## Escherichia coli K-12 proteome 45 minutes into outgrowth from stationary phase compared with stationary-phase cells

Stationary-phase Escherichia coli K-12 (MG1655) from an overnight LB culture was diluted into fresh LB at 37 °C. Cells 45 minutes after dilution, when growth is resuming, are compared with cells taken at the moment of dilution. During exit from stationary phase, bacteria dismantle starvation programs and build up the machinery for protein synthesis.

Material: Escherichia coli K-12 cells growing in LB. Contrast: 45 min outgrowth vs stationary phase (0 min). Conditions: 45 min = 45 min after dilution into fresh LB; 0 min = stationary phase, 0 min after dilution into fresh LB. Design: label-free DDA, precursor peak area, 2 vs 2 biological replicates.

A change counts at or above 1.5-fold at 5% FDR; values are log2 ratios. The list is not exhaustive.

Of 1688 proteins tested, 84 were higher and 11 lower in “45 min” than in “0 min”.

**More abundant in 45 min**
ATP-dependent RNA helicase RhlE (rhlE): +6.5, 2/2 agree; Cold shock protein CspA (cspA): +6.0, 2/2 agree; ATP-dependent RNA helicase DeaD (deaD): +5.7, 2/2 agree; 23S rRNA 5-hydroxycytidine C2501 synthase (rlhA): +5.7, 2/2 agree; Cell shape-determining protein MreC (mreC): +4.9, 2/2 agree; DNA-binding protein Fis (fis): +4.0, 2/2 agree; Uncharacterized protein YbjX (ybjX): +3.6, 2/2 agree; Colicin I receptor (cirA): +3.5, 2/2 agree; Ribosomal protein S12 methylthiotransferase accessory factor YcaO (ycaO): +3.5, 2/2 agree; ATP-dependent RNA helicase DbpA (dbpA): +3.3, 2/2 agree; Ion-translocating oxidoreductase complex subunit C (rsxC): +3.3, 2/2 agree; Phosphate import ATP-binding protein PstB (pstB): +3.2, 2/2 agree; Ribosomal protein uS12 methylthiotransferase RimO (rimO): +3.0, 2/2 agree; Uncharacterized protein YjjU (yjjU): +2.9, 2/2 agree; Nus factor SuhB (suhB): +2.8, 2/2 agree; tRNA uridine 5-carboxymethylaminomethyl modification enzyme MnmG (mnmG): +2.8, 2/2 agree.
Low-affinity putrescine importer PlaP (plaP): +2.7, 2/2 agree; Type II NADH:quinone oxidoreductase (ndh): +2.6, 2/2 agree; Poly(A) polymerase I (pcnB): +2.5, 2/2 agree; tRNA N6-adenosine threonylcarbamoyltransferase (tsaD): +2.5, 2/2 agree; Iron-binding protein IscA (iscA): +2.5, 2/2 agree; Ribosomal RNA large subunit methyltransferase G (rlmG): +2.4, 2/2 agree; Ribonucleoside-diphosphate reductase 1 subunit alpha (nrdA): +2.3, 2/2 agree; Protein TonB (tonB): +2.3, 2/2 agree; tRNA sulfurtransferase (thiI): +2.3, 2/2 agree; 3,4-dihydroxy-2-butanone 4-phosphate synthase (ribB): +2.3, 2/2 agree; tRNA (cytidine(34)-2'-O)-methyltransferase (trmL): +2.2, 2/2 agree; Ferrichrome outer membrane transporter/phage receptor (fhuA): +2.1, 2/2 agree; UPF0313 protein YgiQ (ygiQ): +2.1, 2/2 agree; tRNA-2-methylthio-N(6)-dimethylallyladenosine synthase (miaB): +2.1, 2/2 agree; Mechanosensitive channel MscK (mscK): +2.1, 2/2 agree; tRNA hydroxylation protein P (trhP): +2.0, 2/2 agree.
Ribosomal large subunit pseudouridine synthase B (rluB): +2.0, 2/2 agree; Queuine tRNA-ribosyltransferase (tgt): +1.9, 2/2 agree; Carboxy-S-adenosyl-L-methionine synthase (cmoA): +1.9, 2/2 agree; Penicillin-binding protein 1A (mrcA): +1.9, 2/2 agree; Biopolymer transport protein ExbB (exbB): +1.8, 2/2 agree; GTP-binding protein TypA/BipA (typA): +1.8, 2/2 agree; Large ribosomal subunit protein uL15 (rplO): +1.8, 2/2 agree; Uridine kinase (udk): +1.8, 2/2 agree; N-ethylmaleimide reductase (nemA): +1.8, 2/2 agree; Spermidine/putrescine import ATP-binding protein PotA (potA): +1.7, 2/2 agree; Chaperone protein HscA (hscA): +1.7, 2/2 agree; Phosphate-binding protein PstS (pstS): +1.6, 2/2 agree; Bifunctional aspartokinase/homoserine dehydrogenase 2 (metL): +1.5, 2/2 agree; dTDP-glucose 4,6-dehydratase 1 (rfbB): +1.5, 2/2 agree; Ribosomal RNA large subunit methyltransferase I (rlmI): +1.5, 2/2 agree; RNA chaperone ProQ (proQ): +1.5, 2/2 agree.
Protein translocase subunit SecD (secD): +1.5, 2/2 agree; Tol-Pal system protein TolA (tolA): +1.5, 2/2 agree; Iron-sulfur cluster assembly scaffold protein IscU (iscU): +1.5, 2/2 agree; Ribonuclease 3 (rnc): +1.5, 2/2 agree; Uracil-DNA glycosylase (ung): +1.5, 2/2 agree; Protein-export membrane protein SecG (secG): +1.5, 2/2 agree; Small ribosomal subunit protein uS5 (rpsE): +1.4, 2/2 agree; Adenylosuccinate lyase (purB): +1.4, 2/2 agree; Small ribosomal subunit protein uS11 (rpsK): +1.4, 2/2 agree; S-adenosylmethionine synthase (metK): +1.4, 2/2 agree; Ribosomal RNA large subunit methyltransferase J (rlmJ): +1.4, 2/2 agree; Chromosomal replication initiator protein DnaA (dnaA): +1.4, 2/2 agree; Large ribosomal subunit protein bL12 (rplL): +1.3, 2/2 agree; Outer membrane protein TolC (tolC): +1.3, 2/2 agree; Large ribosomal subunit protein uL1 (rplA): +1.3, 2/2 agree; Glycine--tRNA ligase alpha subunit (glyQ): +1.3, 2/2 agree.
Large ribosomal subunit protein bL17 (rplQ): +1.3, 2/2 agree; GTPase Der (der): +1.2, 2/2 agree; Large ribosomal subunit protein bL20 (rplT): +1.2, 2/2 agree; Biotin carboxylase (accC): +1.1, 2/2 agree; Large ribosomal subunit protein uL6 (rplF): +1.1, 2/2 agree; Transcription termination factor Rho (rho): +1.1, 2/2 agree; Ribosomal large subunit pseudouridine synthase C (rluC): +1.1, 2/2 agree; Inosine-5'-monophosphate dehydrogenase (guaB): +1.0, 2/2 agree; Ribosome-binding ATPase YchF (ychF): +1.0, 2/2 agree; Large ribosomal subunit protein uL14 (rplN): +1.0, 2/2 agree; Cell shape-determining protein MreB (mreB): +1.0, 2/2 agree.

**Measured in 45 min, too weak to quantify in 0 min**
Uncharacterized chaperone protein YegD (yegD): 2/2 replicates; Putative L,D-transpeptidase YafK (yafK): 2/2 replicates; tRNA uridine(34) hydroxylase (trhO): 2/2 replicates; Cold shock-like protein CspB (cspB): 2/2 replicates; Protein YmcF (ymcF): 2/2 replicates; Fe(2+) transporter FeoB (feoB): 2/2 replicates; tRNA-dihydrouridine synthase B (dusB): 2/2 replicates; Nicotinate phosphoribosyltransferase (pncB): 2/2 replicates; Ribonuclease HII (rnhB): 2/2 replicates.

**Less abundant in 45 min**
Ribosome modulation factor (rmf): -8.0, 2/2 agree; RNA polymerase sigma factor RpoS (rpoS): -5.2, 2/2 agree; Uncharacterized protein YmdF (ymdF): -4.2, 2/2 agree; Uncharacterized protein YciG (yciG): -3.9, 2/2 agree; Hydroxycarboxylate dehydrogenase B (hcxB): -2.5, 2/2 agree; Uncharacterized N-acetyltransferase YhbS (yhbS): -1.6, 2/2 agree; D-amino acid dehydrogenase (dadA): -1.1, 2/2 agree.

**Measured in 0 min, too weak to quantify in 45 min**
Uncharacterized protein YodC (yodC): 2/2 replicates; Flagellar hook-associated protein 3 (flgL): 2/2 replicates; Protein YchN (ychN): 2/2 replicates; Uncharacterized protein YniB (yniB): 2/2 replicates.

Many of the rising proteins serve ribosome and RNA biogenesis. They include the DEAD-box RNA helicases DeaD, RhlE and DbpA, the RNA chaperone CspA, and rRNA and tRNA modification enzymes such as RlhA, MnmG, RlmG, TsaD and ThiI. Among the falling proteins measured at both times, the ribosome-hibernation factor Rmf and the stationary-phase sigma factor RpoS drop most strongly.